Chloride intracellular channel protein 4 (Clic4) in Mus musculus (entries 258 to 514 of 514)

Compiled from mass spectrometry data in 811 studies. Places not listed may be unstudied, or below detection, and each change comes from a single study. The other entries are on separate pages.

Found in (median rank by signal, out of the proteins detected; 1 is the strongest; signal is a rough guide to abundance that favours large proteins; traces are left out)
  spleen B cells  #1700 of 5900 (2 studies, 1500 to 1900)
  jejunum  #1600 of 5400 (3 studies, 1600 to 2800)
  gastric epithelial cells  #1400 of 4400 (1 study)
  sublingual gland  #1400 of 3900 (1 study)
  hepatocytes  #1600 of 5300 (4 studies, 1200 to 2000)
  T-cell blasts  #1500 of 4100 (1 study)
  lung tumor-derived cells  #970 of 1800 (1 study)
  lacrimal gland  #870 of 1500 (1 study)
  microglia  #1700 of 5500 (8 studies, middle half 1100 to 2200)
  medial forebrain bundle  #890 of 1500 (1 study)
  Purkinje cells  #1200 of 2600 (1 study)
  Th17 cells  #1600 of 4600 (2 studies, 1000 to 2100)
  caudate putamen  #900 of 1500 (1 study)
  ascites  #900 of 1500 (2 studies, 690 to 1100)
  T cells  #2000 of 6800 (2 studies, 870 to 3100)
  monocytic MDSCs  #1000 of 1900 (1 study)
  AML cells  #1800 of 5600 (1 study)
  prefrontal cortex  #1800 of 5600 (4 studies, 1000 to 3300)
  bone marrow inflammatory monocytes  #2000 of 6700 (1 study)
  granulosa cells  #1400 of 3200 (1 study)
  cortical neurons  #1800 of 5500 (7 studies, 800 to 2300)
  small intestine  #1900 of 6000 (2 studies, 1900 to 2000)
  3T3-L1 adipocytes  #1400 of 3000 (1 study)
  intestinal organoids  #1900 of 5300 (2 studies, 1400 to 2400)
  soleus muscle  #1700 of 4500 (6 studies, 750 to 2500)
  skeletal muscle  #1600 of 3700 (11 studies, middle half 1200 to 1900)
  muscle  #1600 of 3500 (1 study)
  colon epithelial cells  #2200 of 6800 (3 studies, 570 to 2500)
  NSC-34 cells  #2100 of 6300 (1 study)
  motor cortex  #1200 of 2100 (1 study)
  lung neutrophils  #1700 of 4000 (2 studies)
  spinal cord stem cell cultures  #1900 of 4900 (1 study)
  medial prefrontal cortex  #1300 of 2400 (1 study)
  cecal submucosal edema  #1200 of 2100 (1 study)
  forebrain excitatory neurons  #1900 of 4700 (1 study)
  dentate gyrus  #1900 of 4700 (1 study)
  blood basophils  #1800 of 3700 (1 study)
  primary neurons  #2800 of 9200 (1 study)
  quadriceps muscle  #1800 of 3100 (3 studies, 1400 to 2400)
  bone marrow monocytes  #2100 of 4100 (1 study)
  Hoxb8-FL cells  #1700 of 2600 (1 study)
  spleen T cells  #1900 of 3300 (1 study)
  gastrocnemius muscle  #2100 of 4100 (3 studies, 1900 to 2500)
  intestinal epithelial cells  #2900 of 7300 (1 study)
  bone marrow neutrophils  #2200 of 4100 (2 studies)
  hippocampal neurons  #3000 of 7300 (2 studies, 2100 to 3800)
  Hoxb8 progenitor cells  #2400 of 4800 (1 study)
  hippocampal CA pyramidal cell layer  #2100 of 3800 (1 study)
  pancreatic ductal adenocarcinoma xenograft (Homo sapiens with Mus musculus)  #1900 of 2800 (1 study)
  lens  #2000 of 3000 (2 studies)
  mixed forebrain culture  #2100 of 3300 (1 study)
  tibialis anterior muscle  #2100 of 3000 (1 study)
  Y1 cells  #2200 of 3400 (1 study)
  colon (Mus musculus with Citrobacter rodentium)  #2700 of 4700 (1 study)
  MIN6 cells  #3000 of 5600 (2 studies, 1300 to 4800)
  intestinal crypts  #2800 of 4100 (1 study)
  retina  #3600 of 6700 (4 studies, 2400 to 3800)
  activated CD4+ T cells  #3400 of 4800 (1 study)
  neural retina  #3900 of 6200 (2 studies, 3100 to 4600)

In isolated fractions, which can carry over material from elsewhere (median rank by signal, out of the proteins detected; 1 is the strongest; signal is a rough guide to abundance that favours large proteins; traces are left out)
  T-cell blasts, T-cell immunological synaptosomes  #60 of 3300 (1 study)
  T-cell blasts, exosomes  #64 of 3100 (1 study)
  brain microvessels, microvascular fragments  #120 of 9100 (1 study)
  lung, nuclear extract  #180 of 7400 (1 study)
  brain and spinal cord, myelin  #190 of 4400 (1 study)
  astrocytes, culture medium  #180 of 3400 (1 study)
  9091 pancreatic cancer cells, culture medium  #170 of 2700 (1 study)
  dermal microvascular endothelial cells, extracellular vesicles  #200 of 3300 (1 study)
  C2C12 cells, cytoplasm  #350 of 6900 (1 study)
  embryonic fibroblasts, cytoplasm  #190 of 2000 (1 study)
  MC38 cells, culture medium  #190 of 1800 (1 study)
  lung, soluble fraction  #200 of 1900 (1 study)
  kidney, integral membranes  #200 of 1700 (1 study)
  Renca cells, extracellular vesicles  #150 of 840 (1 study)
  lung, insoluble fraction  #240 of 2000 (1 study)
  MH-S cells, extracellular vesicles  #360 of 4300 (1 study)
  bone marrow-derived macrophages, culture medium  #190 of 1200 (1 study)
  kidney, nuclear extract  #470 of 7200 (1 study)
  cytotoxic T cells, extracellular vesicles  #200 of 1100 (2 studies, 56 to 330)
  brain endothelial cells, extracellular vesicles  #450 of 4900 (1 study)
  4T1 cells, extracellular vesicles  #230 of 1100 (1 study)
  gonadal white adipocytes, culture medium  #570 of 6900 (1 study)
  J774 macrophages, light membranes  #420 of 3100 (1 study)
  striatum, synaptosomes  #660 of 7800 (1 study)
  embryonic fibroblasts, membranes  #480 of 3700 (1 study)
  hepatocytes, culture medium  #290 of 1400 (1 study)
  TKE2 cells, extracellular vesicles  #280 of 1200 (1 study)
  brain, myelin  #280 of 1100 (2 studies, 180 to 380)
  heart, membranes  #610 of 4900 (1 study)
  mesothelial cells, membranes  #680 of 6000 (1 study)
  mesothelial cells, cytosol  #570 of 4200 (1 study)
  brain endothelial cells, culture medium  #400 of 2000 (1 study)
  skeletal muscle, cytosol  #340 of 1500 (1 study)
  small intestinal epithelial cells, cytosol  #630 of 4900 (1 study)
  cancer-associated fibroblasts, culture medium  #530 of 3400 (1 study)
  cultured cancer cell lines, extracellular vesicles  #350 of 1400 (1 study)
  cortical cultures, culture medium (Mus musculus with Human alphaherpesvirus 1)  #480 of 2600 (1 study)
  B16-F10 cells, extracellular vesicles  #370 of 1500 (1 study)
  pancreatic cancer cells, culture medium  #510 of 2800 (1 study)
  E0771 LM2 cells, plasma membrane  #600 of 3300 (1 study)
  B16-F1R2 cells, extracellular vesicles  #410 of 1500 (1 study)
  kidney, extracted fraction  #500 of 2300 (1 study)
  hepatic stellate cells, cytosol  #590 of 3100 (1 study)
  bone marrow neutrophils, neutrophil extracellular traps (Mus musculus with SFTS virus)  #700 of 4200 (1 study)
  epiblast stem cells, chromatin  #680 of 4000 (1 study)
  spinal cord, insoluble fraction  #670 of 3800 (1 study)
  lung, extracellular vesicles  #570 of 2600 (1 study)
  brain, membranes  #660 of 3400 (3 studies, 310 to 1100)
  lung, integral membranes  #540 of 2200 (1 study)
  8661 pancreatic cancer cells, culture medium  #600 of 2600 (1 study)
  cerebral cortex, synaptoneurosomes  #1100 of 8600 (1 study)
  embryonic stem cells, nucleus  #900 of 5400 (2 studies, 680 to 1100)
  embryonic stem cells, cytosol  #700 of 3300 (1 study)
  cortical cultures, culture medium  #610 of 2500 (1 study)
  inferior colliculus, synaptosome-enriched P2 fraction  #850 of 4700 (1 study)
  liver, cytoplasm  #1000 of 6600 (1 study)
  GT1-7 cells, mitochondria  #760 of 3400 (1 study)
  primary myoblasts, cytoplasm  #810 of 3800 (1 study)
  bone marrow, cytoplasm  #1100 of 7300 (1 study)
  GT1-7 cells, light organelle pellet  #810 of 3500 (1 study)
  synaptosomes  #830 of 3000 (1 study)
  early differentiated embryonic stem cells, chromatin  #1100 of 4200 (1 study)
  small intestinal epithelial cells, membranes  #1400 of 6400 (1 study)
  pancreas, soluble fraction  #1100 of 4000 (1 study)
  liver, nuclear extract  #1400 of 6500 (1 study)
  brain, extracellular vesicles  #1100 of 3700 (1 study)
  hippocampus, cytosol  #1600 of 7800 (1 study)
  stem cells, chromatin  #1200 of 4300 (1 study)
  embryonic stem cells, chromatin  #1800 of 7900 (1 study)
  C2C12 cells, nucleus  #1600 of 5800 (1 study)
  hippocampus, synaptosomes  #2100 of 8100 (1 study)
  bone marrow, membranes  #2200 of 8500 (1 study)
  cerebral cortex, synaptosomes  #2200 of 8100 (1 study)
  cerebral cortex, cytosol  #2400 of 8200 (1 study)

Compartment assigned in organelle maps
  cytosol  RAW264.7 cells
  plasma membrane  E14TG2a cells

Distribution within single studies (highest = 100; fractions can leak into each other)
  kidney mitochondria 100, liver mitochondria 73, heart mitochondria 2, brown adipose tissue mitochondria 1
  glomerular endothelial cells 100, mesangial cells 30, podocytes 8
  lung 100, kidney 80, thymus 54, spleen 24
  blastocyst 100, MII oocytes 76, late 1-cell embryo 67, late 2-cell embryo 64, down to 8-cell embryo 39
  tendon 100, muscle-tendon junction 60, skeletal muscle 48
  BV-2 cells 100, cultured microglia 60, microglia 14
  cerebellum 100, hippocampus 50, cerebral cortex 43
  kidney 100, liver 46, brain 39
  lung 100, kidney 81, heart 69, spleen 53, down to small intestine 15
  dorsal spinal cord 100, sciatic nerve 75, dorsal root ganglion 39, paw skin 21
  fractions of neural stem cells: cytosol 100, whole 48, nucleus 5
  septum 100, striatum 94, tectum 88, cerebellum 77, down to frontal cortex 39
  fractions of 4T1 cells: large extracellular vesicles 100, blebbisomes 66, small extracellular vesicles 47, motile vesicles 44, down to 2800 g pellet 22

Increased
  LPS + IL-4 stimulation vs naive — primary B cells from mouse lymph nodes, activated in culture — 4.2-fold (n=3)
  MYCi361 vs untreated, both activated — primary B cells from mouse lymph nodes — 1.6-fold (n=3)
  activated vs naive — primary B cells from mouse lymph nodes — 1.8-fold (n=3)
  LPS and IL-4 (24 h) vs naive — CD19+ B cells sorted from lymph nodes of adult C57BL/6 mice — 3.3-fold (n=3)
  TLR9 ligand added vs none, in wild-type B cells stimulated with anti-IgM and anti-CD40 — splenic CD23+ B cells from mice, purified and stimulated in vitro — 1.7-fold (n=4)
  TLR9 ligand added vs none, in Rock1 knockout B cells stimulated with anti-IgM and anti-CD40 — splenic CD23+ B cells from mice, purified and stimulated in vitro — 1.8-fold (n=4)
  anti-CD40 (40 h) vs naive — B cells purified from lymph nodes of adult C57BL/6 mice — 1.9-fold (n=3)
  anti-CD40 + IL-4 (40 h) vs naive — B cells purified from lymph nodes of adult C57BL/6 mice — 3.1-fold (n=3)
  anti-IgM (40 h) vs naive — B cells purified from lymph nodes of adult C57BL/6 mice — 1.8-fold (n=3)
  anti-IgM + anti-CD40 (40 h) vs naive — B cells purified from lymph nodes of adult C57BL/6 mice — 2.6-fold (n=3); this study has 2 more such comparisons
  blastocyst vs full-grown oocyte — blastocysts from C57BL/6J female x PWK/PhJ male mice, cultured in vitro from 8-cell embryos vs full-grown oocytes of C57BL/6J female mice — 3.4-fold (n=2)
  LPS vs untreated — bone marrow-derived macrophages of C57BL/6 mice differentiated in culture with CSF1 — 2-fold (n=3)
  4 weeks vs 1 week of age — brain of C57BL/6J mice — 1.9-fold (n=9)
  CD3/CD28 stimulation for 48 h vs not stimulated, Foxk1 knockout — CD8+ T cells from wild-type mice — 2.1-fold (n=4)
  72 h of epiblast-like cell induction vs untreated — mouse embryonic stem cells (E14TG2a) differentiated towards epiblast-like cells — 1.7-fold (n=4)
  microgravity vs artificial 1 g, both during spaceflight — femoral diaphysis of C57BL/6J mice flown on the International Space Station — 1.9-fold (n=5)
  muscle-specific Taz knockout vs wild type, both on high-fat control diet — gastrocnemius muscle of adult male mice — 1.6-fold (n=5)
  COX10 knockout vs wild type — gastrocnemius muscle of adult male mice — 2.9-fold (n=3)
  heterozygous Chchd10 mutant knock-in vs wild type — heart tissue of mice — 2.1-fold (n=4)
  Rbm20 R636Q knock-in vs wild type — NP-40 soluble fraction of left ventricles of 14-17 week old mice — 1.4-fold (n=6)
  TGFB1 vs untreated, in wild-type hepatocytes — conditioned medium (secretome) of cultured wild-type mouse hepatocytes — 1.7-fold (n=4)
  Lrrc58 siRNA B vs scramble siRNA — primary hepatocytes isolated from mouse liver, cultured — 1.3-fold (n=5)
  7 weeks vs 5 weeks after Schistosoma mansoni infection — paraffin-embedded ileum of female C57BL/6 mice — quantified only in week 7 infected (n=3)
  Pam3CSK4 (100 ng/mL, 6 h) vs untreated — immortalized bone-marrow-derived macrophages from mice — 1.6-fold (n=3)
  Pam3CSK4 priming then transfected Kdo2-lipid A vs untreated — immortalized bone-marrow-derived macrophages from mice — 1.6-fold (n=3)
  4 weeks vs 1 week of age — kidney of C57BL/6J mice — 1.5-fold (n=10)
  AML1-ETO-driven vs MLL-AF9-driven leukemia — leukemia stem cell-enriched GFP+Kit+ bone marrow cells from mice transplanted with LSK cells transduced with an oncogene — 3.1-fold (n=4)
  MYC-driven hepatocellular carcinoma (MYC on) vs normal liver (MYC off) — liver of LAP-tTA/tetO-MYC mice — 2.4-fold (n=9)
  Neisseria OMVs (50 µg/mL, 24 h) vs PBS — mouse macrophages in culture — 2.5-fold (n=3)
  LPS (100 ng/ml, 24 h) vs untrained — macrophages differentiated in culture from mouse Hoxb8 progenitors with M-CSF — 2.6-fold (n=4)
  poly(I:C) (10 µg/ml, 24 h) vs untrained — macrophages differentiated in culture from mouse Hoxb8 progenitors with M-CSF — 2.9-fold (n=4)
  IL-4 and IL-33 vs untreated — cultured primary mouse mast cells — 1.7-fold (n=4)
  day 21 vs day 7 of osteogenic differentiation — matrix vesicles isolated from extracellular matrix of MC3T3-E1 mouse osteoblast cultures — 1.5-fold (n=3)
  Ndufs4 knockout vs non-targeting control — allograft tumors of mouse melanoma cells grown in C57BL/6 mice — 1.7-fold (n=4)
  postnatal day 5 vs day 2 — oocytes isolated from mouse ovaries — 1.5-fold (n=6)
  24 h 2D culture of primary hepatocytes vs whole liver — primary hepatocytes isolated from liver of adult male C57BL/6NTac mice and 2D-cultured vs liver of adult male C57BL/6NTac mice — 2.9-fold (n=8)
  voluntary wheel running vs sedentary, female mice at ZT16 — quadriceps muscle of young mice — 1.5-fold (n=3)
  IFN-γ activation vs resting — phagosomes isolated from RAW264.7 mouse macrophages — 9.4-fold (n=3)
  Maea conditional knockout (Vav1-Cre) vs wild type — sorted blood reticulocytes of mice — 1.4-fold (n=2)
  zygotene vs leptotene spermatocytes — sorted male germ cells from mouse testis — 1.7-fold (n=3)
  pathogenic Th2 (TSLP + anti-GITR) vs classical Th2 polarisation, in HDAC1 knockout cells — in vitro polarised CD4+ T cells from spleen and lymph nodes of mice — 1.4-fold (n=4)
  high-fat diet in low responders vs control diet — visceral white adipose tissue of adult male C57BL/6 mice — 1.6-fold (n=6)

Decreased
  low-quality vs standard-quality feeder layer, medium at 6 h — conditioned medium of lethally irradiated mouse 3T3-J2 fibroblast feeder cells — 4.4-fold (n=3)
  low-quality vs standard-quality feeder layer, medium at 16 h — conditioned medium of lethally irradiated mouse 3T3-J2 fibroblast feeder cells — 2.3-fold (n=3)
  Lactobacillus reuteri lysate vs untreated, day 8 of differentiation — 3T3-L1 adipocytes differentiated in culture — 1.7-fold (n=4)
  8-cell embryo vs 4-cell embryo — mouse oocytes and preimplantation embryos — 1.5-fold (n=3)
  trametinib plus nintedanib (3 days) vs untreated — secreted proteins in concentrated culture supernatant of mouse 9091 pancreatic cancer cells — 1.8-fold (n=3)
  trametinib plus nintedanib (7 days) vs untreated — secreted proteins in concentrated culture supernatant of mouse 9091 pancreatic cancer cells — 2.6-fold (n=3)
  angiotensin II infusion vs saline — aorta segments of adult male Apoe-/- mice — 1.7-fold (n=48)
  LPS plus dexamethasone vs LPS alone (24 h) — bone marrow-derived macrophages differentiated in vitro with M-CSF from C57BL/6J mice — 1.5-fold (n=4)
  LPS (48 h) vs unchallenged, wild type mice — bronchoalveolar lavage fluid of mice — 2.9-fold
  CD3/CD28 activation for 48 h vs non-stimulated, empty vector — primary CD4+ T cells from mice transduced with an empty vector — 1.6-fold (n=4)
  DSS colitis day 80 vs healthy — decellularized extracellular matrix of colon from mice — 3.7-fold (n=5)
  wild-type C. rodentium-attached cells (6 dpi) vs uninfected — EpCAM+ colonic epithelial cells sorted from distal colon of C57BL/6 mice — 2.1-fold (n=3)
  CRM12 C. rodentium-attached cells (6 dpi) vs uninfected — EpCAM+ colonic epithelial cells sorted from distal colon of C57BL/6 mice — 2-fold (n=3)
  ZNG1 mutant vs wild type, both with Beng50 — cultured mouse cells with mutant ZNG1 vs cultured mouse cells with wild-type ZNG1 — 1.5-fold (n=4)
  oxaliplatin (50 uM, 48 h) vs vehicle — cultured dorsal root ganglion explants of adult wild-type mice — 1.6-fold (n=4)
  oxaliplatin (25 uM, 48 h) vs vehicle — cultured dorsal root ganglion explants of adult wild-type mice — 1.5-fold (n=4)
  CYLD-deficient vs wild-type, day 3 of reprogramming — mouse embryonic fibroblasts and early iPSC colonies during reprogramming with Yamanaka factors — 1.9-fold (n=3)
  CYLD-deficient vs wild-type, day 4 of reprogramming — mouse embryonic fibroblasts and early iPSC colonies during reprogramming with Yamanaka factors — 2.7-fold (n=3)
  medium from Atg7 knockout adipocytes vs medium from wild type adipocytes, both on high-fat diet — medium conditioned for 24 h by gonadal white adipose tissue adipocytes from high-fat-diet-fed mice — 1.5-fold (n=4)
  day 4 neutrophils vs day 0 progenitors, control cells — neutrophils differentiated from mouse Hoxb8 cells for 4 days vs mouse Hoxb8 cell-derived progenitors, before differentiation — 5.8-fold (n=3)
  wild-type Citrobacter rodentium infection vs uninfected — intestinal epithelial cells isolated from the colon of mice — 2-fold (n=2)
  differentiated enterocyte-like state (Wnt inhibition with IWP-2) vs crypt-like state (Wnt stimulation with CHIR99021) — mini-gut organoids grown from mouse Lgr5+ intestinal stem cells in Matrigel — 2.8-fold (n=3)
  differentiated (Wnt inhibition, IWP-2) vs crypt-like (Wnt stimulation, CHIR99021) — mini-gut organoids grown in Matrigel from mouse Lgr5+ intestinal stem cells — 2.8-fold (n=3)
  unilateral ureteral obstruction vs sham operation — kidney of adult mice — 1.7-fold (n=5)
  postnatal day 1 vs embryonic day 15.5, wild type — whole lenses of postnatal day 1 C57BL/6J mice vs whole lenses of embryonic day 15.5 C57BL/6J mice — 1.3-fold (n=3)
  DEN-induced tumor vs saline-treated liver — mitochondria isolated from liver of adult C3H/HeJ mice — 2.6-fold (n=8)
  DEN-induced tumor vs nontumor tissue of DEN-treated mice — mitochondria isolated from liver of adult C3H/HeJ mice — 2.2-fold (n=9)
  IMT vs vehicle, both on a chow diet — ultrapure mitochondria isolated from liver of adult male C57BL/6N mice on a chow diet — 1.8-fold (n=3)
  bleomycin (21 days) vs PBS, in wild type — lung of adult C57BL/6J mice — 1.3-fold (n=3)
  P0 vs E17 — neocortex lysate of CD-1 mice — 1.8-fold (n=3)
  rod-specific Vhl knockout vs control — outer nuclear layer of retinas from 2.5-month-old mice — 6.1-fold (n=6)

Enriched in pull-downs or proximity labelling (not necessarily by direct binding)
  anti-GR pull-down vs IgG pull-down, in wild-type cells — anti-GR ChIP pull-downs from mouse embryonic fibroblasts — quantified only in wild-type GR (n=3)

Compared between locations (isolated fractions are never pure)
  MoVes vs large EVs — extracellular vesicles from mouse 4T1 breast cancer cells — 2.6-fold lower (n=3)
  isolated brain endothelial cells vs full brain tissue — Mus musculus — 5.1-fold higher (n=4)
  cerebellum vs frontal cortex — Mus musculus — 1.9-fold higher (n=8)
  GFP-positive interneurons vs GFP-negative cells, both sham — Mus musculus — 2.2-fold lower (n=6)
  dorsal spinal cord vs dorsal root ganglia — Mus musculus — 2.6-fold higher (n=6)
  BFP-positive vs reporter-negative cells — FACS-sorted cells from mouse embryonic stem cell-derived gastruloids — 1.5-fold lower (n=3)
  kidney vs brain — Mus musculus — 1.3-fold higher (n=2)
  kidney vs brain — Mus musculus — 2.5-fold higher (n=2)
  kidney vs liver, ZT4 — Mus musculus nuclear extract — 4.3-fold higher (n=3)
  kidney vs liver, ZT7 — Mus musculus nuclear extract — 3.7-fold higher (n=3)
  kidney vs liver, ZT10 — Mus musculus nuclear extract — 2-fold higher (n=3)
  Lgr5-high cells vs Lgr5-low cells — Mus musculus — 1.7-fold higher (n=12)
  liver vs heart — Mus musculus mitochondria — 41-fold higher (n=5)
  lung vs liver — Mus musculus membranes — 5-fold higher (n=3)
  lung vs liver, ZT7 — Mus musculus nuclear extract — 11-fold higher (n=3)
  lung vs liver, ZT10 — Mus musculus nuclear extract — 4.5-fold higher (n=3)
  mesangial cells vs endothelial cells — Mus musculus — 3-fold lower (n=5)
  nucleus vs whole cell input — mouse neural stem cells — 9.5-fold lower (n=4)
  nucleus vs cytosol — mouse neural stem cells — 20-fold lower (n=4)
  sorted mast cells vs total peritoneal exudate cells — Mus musculus — 2-fold lower (n=6)
  podocytes vs endothelial cells — Mus musculus — 11-fold lower (n=5)
  outer nuclear layer vs photoreceptor segments, in control mice — Mus musculus — 3.4-fold lower (n=6)
  epithelial cell-enriched fraction vs whole jejunum tissue — Mus musculus — 1.7-fold lower (n=9)
  TIS vs parental cell lysate — Mus musculus T-cell blasts — 100-fold higher (n=3)
  exosomes vs parental cell lysate — Mus musculus T-cell blasts — 130-fold higher (n=3)
  TIS vs parental cell lysate — Mus musculus T-cell blasts — 49-fold higher (n=3)
  exosomes vs parental cell lysate — Mus musculus T-cell blasts — 23-fold higher (n=3)
  CD8+ vs CD4+ T-cell blast lysate — Mus musculus T-cell blasts — 3.2-fold higher (n=3)
  tendon vs central muscle — soleus muscle of mice, dissected into parts — 2-fold higher (n=4)
  thymus vs spleen — Mus musculus — 1.9-fold higher (n=3)

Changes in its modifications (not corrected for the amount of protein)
  S236 phosphorylation (Q9QYB1): dexamethasone vs untreated, both insulin-stimulated — mouse 3T3-L1 adipocytes differentiated in culture — 1.5-fold higher (n=4)
  S236 phosphorylation (Q9QYB1): dexamethasone vs untreated, both unstimulated — mouse 3T3-L1 adipocytes differentiated in culture — 1.5-fold higher (n=4)
  S236 phosphorylation (Q9QYB1): JAK2 V617F vs wild-type JAK2, both untreated — mouse Ba/F3 pro-B cells expressing JAK2 — 2.4-fold higher (n=4)
  S236 phosphorylation (Q9QYB1): EPO vs untreated, wild-type JAK2 — mouse Ba/F3 pro-B cells expressing JAK2 — 2.1-fold higher (n=4)
  S236 phosphorylation (Q9QYB1): ruxolitinib and EPO vs EPO alone, wild-type JAK2 — mouse Ba/F3 pro-B cells expressing JAK2 — 1.5-fold lower (n=4)